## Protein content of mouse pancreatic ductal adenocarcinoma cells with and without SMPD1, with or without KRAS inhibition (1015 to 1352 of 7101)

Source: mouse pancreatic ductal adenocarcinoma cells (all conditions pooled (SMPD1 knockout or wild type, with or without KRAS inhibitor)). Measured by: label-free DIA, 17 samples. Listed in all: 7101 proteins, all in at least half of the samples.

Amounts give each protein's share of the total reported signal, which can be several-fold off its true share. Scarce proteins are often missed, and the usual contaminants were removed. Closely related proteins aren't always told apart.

Rank,Gene,Accession,Amount (%),Found in
1015,Rab3d,P35276,0.012,17/17
1016,Psmd7,P26516,0.012,17/17
1017,Igsf3,Q6ZQA6,0.012,17/17
1018,Mapk3,Q63844,0.012,17/17
1019,Arl1,P61211,0.012,17/17
1020,Immt,Q8CAQ8,0.012,17/17
1021,Sgta,Q8BJU0,0.012,17/17
1022,Mdm1,Q9D067,0.012,17/17
1023,Hnrnpul2,Q00PI9,0.012,17/17
1024,Hnrnpll,Q921F4,0.012,17/17
1025,Ehd4,Q9EQP2,0.012,17/17
1026,Lin7c,O88952,0.012,17/17
1027,Tmem176b,Q9R1Q6,0.012,17/17
1028,Stk3,Q9JI10,0.012,17/17
1029,Pip4p2,Q9CZX7,0.012,17/17
1030,Dad1,P61804,0.012,17/17
1031,Por,P37040,0.012,17/17
1032,Nup54,Q8BTS4,0.012,17/17
1033,Vamp3,P63024,0.012,17/17
1034,Lss,Q8BLN5,0.012,17/17
1035,Sdcbp,O08992,0.012,17/17
1036,Ube2m,P61082,0.012,17/17
1037,Cyp51a1,Q8K0C4,0.012,17/17
1038,Larp1,Q6ZQ58,0.012,17/17
1039,Eprs1,Q8CGC7,0.012,17/17
1040,Scamp3,O35609,0.012,17/17
1041,Recql5,Q8VID5,0.012,16/17
1042,Ncln,Q8VCM8,0.012,17/17
1043,Mta2,Q9R190,0.012,17/17
1044,Hmox2,O70252,0.012,17/17
1045,FAM120A,Q6A0A9,0.012,17/17
1046,Mbnl1,A0A0A6YVV8,0.012,17/17
1047,Txn2,P97493,0.012,17/17
1048,Cyp2s1,Q9DBX6,0.012,17/17
1049,Git2,E9PVA6,0.012,17/17
1050,Cpne1,Q8C166,0.012,17/17
1051,Ndufs1,Q91VD9,0.012,17/17
1052,Cpne3,Q8BT60,0.012,17/17
1053,Ogt,Q8CGY8,0.012,17/17
1054,Acsl5,Q8JZR0,0.012,17/17
1055,Nup50,Q9JIH2,0.012,17/17
1056,Rcn2,Q8BP92,0.012,17/17
1057,Ndufb4,Q9CQC7,0.012,17/17
1058,Champ1,Q8K327,0.012,17/17
1059,Cadm1,Q8R5M8,0.012,17/17
1060,Cnn2,Q08093,0.012,17/17
1061,Metap1,Q8BP48,0.012,17/17
1062,Sf1,D3YZC9,0.012,17/17
1063,Grn,P28798,0.012,17/17
1064,Nup93,Q8BJ71,0.012,17/17
1065,Igfbp7,Q61581,0.012,17/17
1066,Hypk,Q9CR41,0.012,17/17
1067,Hm13,Q9D8V0,0.012,17/17
1068,Pdcd5,P56812,0.012,17/17
1069,Gstm5,P48774,0.012,17/17
1070,Prkca,Q4VA93,0.012,17/17
1071,Iars1,Q8BU30,0.012,17/17
1072,Ahsa1,Q8BK64,0.012,17/17
1073,Cox17,P56394,0.012,17/17
1074,Sf3b5,Q923D4,0.012,17/17
1075,Cab39,Q06138,0.012,17/17
1076,Dap,Q91XC8,0.012,17/17
1077,Srsf9,Q9D0B0,0.012,17/17
1078,Hdlbp,Q8VDJ3,0.012,17/17
1079,P10404,P10404,0.012,17/17
1080,Acadm,P45952,0.012,17/17
1081,Psmd12,Q9D8W5,0.012,17/17
1082,Hsph1,Q61699,0.012,17/17
1083,Psmd1,Q3TXS7,0.012,17/17
1084,Oxct1,Q9D0K2,0.012,17/17
1085,Gclm,O09172,0.012,17/17
1086,Rab5a,Q9CQD1,0.012,17/17
1087,Igfbp4,P47879,0.012,17/17
1088,Tmem43,Q9DBS1,0.011,17/17
1089,Cacybp,Q9CXW3,0.011,17/17
1090,Aars1,Q8BGQ7,0.011,17/17
1091,Cers2,Q924Z4,0.011,17/17
1092,Dag1,Q62165,0.011,17/17
1093,Dpp3,Q99KK7,0.011,17/17
1094,Mydgf,Q9CPT4,0.011,17/17
1095,Adk,P55264,0.011,17/17
1096,Bax,Q07813,0.011,17/17
1097,Nmral1,Q8K2T1,0.011,17/17
1098,Cdc37,Q61081,0.011,17/17
1099,Lipa,Q9Z0M5,0.011,17/17
1100,Adi1,Q99JT9,0.011,17/17
1101,Tpr,F6ZDS4,0.011,17/17
1102,Nedd8,P29595,0.011,17/17
1103,Arglu1,Q3UL36,0.011,17/17
1104,Sae1,Q9R1T2,0.011,17/17
1105,Cisd2,Q9CQB5,0.011,17/17
1106,Lpp,Q8BFW7,0.011,17/17
1107,Itm2b,O89051,0.011,17/17
1108,Hspa4l,P48722,0.011,17/17
1109,Kars1,Q99MN1,0.011,17/17
1110,Nampt,Q99KQ4,0.011,17/17
1111,Rcor2,Q8C796,0.011,17/17
1112,Adam10,O35598,0.011,17/17
1113,Nhp2,Q9CRB2,0.011,17/17
1114,Mri1,Q9CQT1,0.011,17/17
1115,Prkacb,P68181,0.011,17/17
1116,Cad,B2RQC6,0.011,17/17
1117,Pafah1b1,P63005,0.011,17/17
1118,Pabpn1,Q8CCS6,0.011,17/17
1119,Nop56,Q9D6Z1,0.011,17/17
1120,Slirp,Q9D8T7,0.011,17/17
1121,Mapre1,Q61166,0.011,17/17
1122,Bpnt1,Q9Z0S1,0.011,17/17
1123,Fam177a1,Q8BR63,0.011,17/17
1124,Rbmxl1,Q91VM5,0.011,17/17
1125,Chka,O54804,0.011,17/17
1126,Hras,Q61411,0.011,17/17
1127,Cd81,P35762,0.011,17/17
1128,Prps1,Q9D7G0,0.011,17/17
1129,Dynll1,P63168,0.011,17/17
1130,Fmr1,P35922,0.011,17/17
1131,Clpp,O88696,0.011,17/17
1132,Ldlr,P35951,0.011,17/17
1133,Fscn1,Q61553,0.011,17/17
1134,Slc25a1,Q8JZU2,0.011,17/17
1135,Tmx3,Q8BXZ1,0.011,17/17
1136,Washc2,Q6PGL7,0.011,17/17
1137,Alcam,Q61490,0.011,17/17
1138,Gmps,Q3THK7,0.011,17/17
1139,Slc7a5,Q9Z127,0.011,17/17
1140,Psmd14,O35593,0.011,17/17
1141,Sult1c2,Q9D939,0.011,17/17
1142,Pycr2,Q922Q4,0.011,17/17
1143,Msmo1,Q9CRA4,0.011,17/17
1144,Ensa,P60840,0.011,17/17
1145,Mars1,Q68FL6,0.011,17/17
1146,Tln1,P26039,0.011,17/17
1147,Sec61a1,P61620,0.011,17/17
1148,Septin11,Q8C1B7,0.011,17/17
1149,Ap2a1,P17426,0.011,17/17
1150,Aldh3a1,P47739,0.011,17/17
1151,Stx7,O70439,0.011,17/17
1152,Pnp,P23492,0.011,17/17
1153,Mrm3,Q5ND52,0.011,17/17
1154,Tmed5,Q9CXE7,0.011,17/17
1155,Emc8,O70378,0.011,17/17
1156,Rdx,P26043,0.011,17/17
1157,Plxnb2,B2RXS4,0.011,17/17
1158,Atp6v1g1,Q9CR51,0.011,17/17
1159,Dync1li1,Q8R1Q8,0.011,17/17
1160,Ranbp2,Q9ERU9,0.011,17/17
1161,Mtch2,Q791V5,0.011,17/17
1162,Sf3a3,Q9D554,0.011,17/17
1163,Mcm7,Q61881,0.011,17/17
1164,Dnaja3,Q99M87,0.011,17/17
1165,Ebna1bp2,Q9D903,0.011,17/17
1166,Caskin2,Q8VHK1,0.011,17/17
1167,Ddx17,Q501J6,0.011,17/17
1168,Psmd3,P14685,0.011,17/17
1169,Pdha1,P35486,0.011,17/17
1170,Rcc1,Q6PFB2,0.011,17/17
1171,Atp6v1b2,P62814,0.011,17/17
1172,Gna11,P21278,0.011,17/17
1173,Tm9sf3,Q9ET30,0.011,17/17
1174,Suclg2,Q9Z2I8,0.01,17/17
1175,Yars,A2A7S7,0.01,17/17
1176,Serinc1,Q9QZI8,0.01,17/17
1177,Pak2,Q8CIN4,0.01,17/17
1178,Sltm,Q8CH25,0.01,17/17
1179,Rangap1,P46061,0.01,17/17
1180,Rnps1,Q99M28,0.01,17/17
1181,Add3,Q9QYB5,0.01,17/17
1182,Atp6v0c,P63082,0.01,17/17
1183,Sf3b4,Q8QZY9,0.01,17/17
1184,Rbm25,B2RY56,0.01,17/17
1185,Mesd,Q9ERE7,0.01,17/17
1186,Ttyh2,Q3TH73,0.01,17/17
1187,Gart,Q64737,0.01,17/17
1188,Ddx6,P54823,0.01,17/17
1189,Tmem237,Q3V0J1,0.01,17/17
1190,Nufip2,Q5F2E7,0.01,17/17
1191,Upf1,Q9EPU0,0.01,17/17
1192,Rrbp1,Q99PL5,0.01,17/17
1193,Tnks1bp1,P58871,0.01,17/17
1194,Clic4,Q9QYB1,0.01,17/17
1195,Prpf40a,Q9R1C7,0.01,17/17
1196,Gaa,P70699,0.01,17/17
1197,Cdk1,P11440,0.01,17/17
1198,Suox,Q8R086,0.01,17/17
1199,Nt5c2,Q3V1L4,0.01,17/17
1200,Nherf2,A0A0R4IZX2,0.01,17/17
1201,Uggt1,Q6P5E4,0.01,17/17
1202,Pck2,Q8BH04,0.01,17/17
1203,Dnajb11,Q99KV1,0.01,17/17
1204,Uba2,Q9Z1F9,0.01,17/17
1205,Ergic1,Q9DC16,0.01,17/17
1206,Pqbp1,Q91VJ5,0.01,17/17
1207,Eps8l2,Q99K30,0.01,17/17
1208,Mcm3,P25206,0.01,17/17
1209,Letm1,Q9Z2I0,0.01,17/17
1210,Rbms2,Q8VC70,0.01,17/17
1211,Tcof1,O08784,0.01,17/17
1212,Niban2,Q8R1F1,0.01,17/17
1213,Tmed4,Q8R1V4,0.01,17/17
1214,Pmpca,Q9DC61,0.01,17/17
1215,Scp2,P32020,0.01,17/17
1216,Wasl,Q91YD9,0.01,17/17
1217,Ilf3,Q9Z1X4,0.01,17/17
1218,Hgs,Q99LI8,0.01,17/17
1219,Qdpr,Q8BVI4,0.01,17/17
1220,Epdr1,Q99M71,0.01,17/17
1221,Srsf4,Q8VE97,0.01,17/17
1222,Cmc1,Q9CPZ8,0.01,17/17
1223,Naa15,G3X8Y3,0.01,17/17
1224,Ilf2,Q9CXY6,0.01,17/17
1225,Strap,Q9Z1Z2,0.01,17/17
1226,Ptpn11,P35235,0.01,17/17
1227,Nmt1,O70310,0.01,17/17
1228,Arl3,Q9WUL7,0.01,17/17
1229,Nudt5,Q9JKX6,0.01,17/17
1230,Sec31a,Q3UPL0,0.01,17/17
1231,Cldn6,Q9Z262,0.01,17/17
1232,Lta4h,P24527,0.01,17/17
1233,Tnpo1,Q8BFY9,0.01,17/17
1234,Rap2c,Q8BU31,0.01,17/17
1235,Sugt1,Q9CX34,0.0099,17/17
1236,Nup153,E9Q3G8,0.0099,17/17
1237,Timm10,P62073,0.0099,17/17
1238,Rbm39,Q8VH51,0.0099,17/17
1239,Ubl4a,P21126,0.0099,17/17
1240,Cdipt,Q8VDP6,0.0099,17/17
1241,Ndufa2,Q9CQ75,0.0099,17/17
1242,Copa,Q8CIE6,0.0099,17/17
1243,Nenf,Q9CQ45,0.0099,17/17
1244,Znrd2,P56873,0.0099,17/17
1245,Scd2,P13011,0.0099,17/17
1246,Sucla2,Q9Z2I9,0.0099,17/17
1247,Raver1,Q9CW46,0.0099,17/17
1248,Arf6,P62331,0.0099,17/17
1249,Trip11,E9Q512,0.0099,17/17
1250,Prkar1a,Q9DBC7,0.0099,17/17
1251,Phpt1,Q9DAK9,0.0099,17/17
1252,Rpe,Q8VEE0,0.0098,17/17
1253,Abracl,Q4KML4,0.0098,17/17
1254,Ppp3r1,Q63810,0.0098,17/17
1255,Abcf2,Q99LE6,0.0098,17/17
1256,Rab21,P35282,0.0098,17/17
1257,Serpinb6b,O08804,0.0098,17/17
1258,Psme3,P61290,0.0098,17/17
1259,Cfl2,P45591,0.0098,17/17
1260,Snrnp200,Q6P4T2,0.0097,17/17
1261,Csde1,Q91W50,0.0097,17/17
1262,Dhfr,P00375,0.0097,17/17
1263,Usp7,F8VPX1,0.0097,17/17
1264,Iqgap2,Q3UQ44,0.0097,17/17
1265,Pfdn5,Q9WU28,0.0097,17/17
1266,Ralb,Q9JIW9,0.0097,17/17
1267,Septin7,E9Q1G8,0.0097,17/17
1268,Stx12,Q9ER00,0.0096,17/17
1269,Vbp1,P61759,0.0096,17/17
1270,Chd3,B1AR17,0.0096,17/17
1271,Acot13,Q9CQR4,0.0096,17/17
1272,Tspo,P50637,0.0096,17/17
1273,Aldh18a1,Q9Z110,0.0096,17/17
1274,Slc12a7,Q9WVL3,0.0096,17/17
1275,Ssr4,Q62186,0.0096,17/17
1276,Nop58,Q6DFW4,0.0096,17/17
1277,Arpc5l,Q9D898,0.0095,17/17
1278,Hibadh,Q99L13,0.0095,17/17
1279,Reep5,G3X8R0,0.0095,17/17
1280,Tsfm,Q9CZR8,0.0095,17/17
1281,Zyx,Q62523,0.0095,17/17
1282,Thumpd1,Q99J36,0.0095,17/17
1283,Lrba,E9Q3Y4,0.0095,17/17
1284,Cops6,O88545,0.0095,17/17
1285,Sh3bgrl,Q9JJU8,0.0095,17/17
1286,Scamp2,Q9ERN0,0.0095,17/17
1287,Eif4g2,G3XA17,0.0095,17/17
1288,Larp4,Q8BWW4,0.0095,17/17
1289,Mcm6,P97311,0.0094,17/17
1290,Umps,P13439,0.0094,17/17
1291,Ndufv2,Q9D6J6,0.0094,17/17
1292,Cse1l,Q9ERK4,0.0094,17/17
1293,Fkbp11,Q9D1M7,0.0094,17/17
1294,Yap1,P46938,0.0094,17/17
1295,S100a16,Q9D708,0.0093,17/17
1296,Slc12a2,E9QM38,0.0093,17/17
1297,Cald1,Q8VCQ8,0.0093,17/17
1298,Slc7a1,Q09143,0.0093,17/17
1299,Clip1,Q922J3,0.0093,17/17
1300,Prpf8,Q99PV0,0.0093,17/17
1301,Gcsh,Q91WK5,0.0093,17/17
1302,Mrpl50,Q8VDT9,0.0093,17/17
1303,Thop1,A0A0R4IZY0,0.0092,17/17
1304,Ech1,O35459,0.0092,17/17
1305,Dnajc5,P60904,0.0092,17/17
1306,Uchl3,Q9JKB1,0.0091,17/17
1307,Map2k1,P31938,0.0091,17/17
1308,Septin8,Q8CHH9,0.0091,17/17
1309,Mgst3,Q9CPU4,0.0091,17/17
1310,Erp29,P57759,0.0091,17/17
1311,Bola1,Q9D8S9,0.0091,17/17
1312,Farsa,Q8C0C7,0.0091,17/17
1313,Crot,Q9DC50,0.0091,17/17
1314,Acat1,Q8QZT1,0.0091,17/17
1315,Cgnl1,Q6AW69,0.0091,17/17
1316,Asah1,Q9WV54,0.009,17/17
1317,Ccdc124,Q9D8X2,0.009,17/17
1318,Pycr3,Q9DCC4,0.009,17/17
1319,Mrrf,Q9D6S7,0.009,17/17
1320,Aimp2,Q8R010,0.009,17/17
1321,Polr1a,O35134,0.009,17/17
1322,Snap23,O09044,0.009,17/17
1323,Hcfc1,Q61191,0.009,17/17
1324,Hp1bp3,Q3TEA8,0.009,17/17
1325,Sar1b,Q9CQC9,0.009,17/17
1326,Ptgfrn,Q9WV91,0.009,17/17
1327,Ttll12,Q3UDE2,0.009,17/17
1328,Agfg1,Q8K2K6,0.009,17/17
1329,Ctbp2,Q91YZ2,0.009,17/17
1330,Mrpl17,Q9D8P4,0.0089,17/17
1331,Mtmr10,Q7TPM9,0.0089,17/17
1332,Psmd8,Q9CX56,0.0089,17/17
1333,Srsf11,E9Q6E5,0.0089,17/17
1334,Rab18,P35293,0.0089,17/17
1335,Srrt,Q99MR6,0.0089,17/17
1336,Cdc42ep1,A0A0R4J0S1,0.0089,17/17
1337,Mvp,E9Q3X0,0.0089,17/17
1338,Aacs,Q9D2R0,0.0089,17/17
1339,Ylpm1,D3YWX2,0.0089,17/17
1340,Myo6,V9GX76,0.0089,17/17
1341,Gls,D3Z7P3,0.0089,17/17
1342,Fxn,O35943,0.0089,17/17
1343,Uchl5,Q9WUP7,0.0088,17/17
1344,Nudcd2,Q9CQ48,0.0088,17/17
1345,Tax1bp3,Q9DBG9,0.0088,17/17
1346,Gng12,Q9DAS9,0.0088,17/17
1347,Vamp5,Q9Z2P8,0.0088,17/17
1348,Snw1,A0A0B4J1E2,0.0088,17/17
1349,Ptbp2,Q91Z31,0.0088,17/17
1350,Sf3a2,G3UVU2,0.0088,17/17
1351,Camk2d,Q6PHZ2,0.0088,17/17
1352,Acaca,Q5SWU9,0.0088,17/17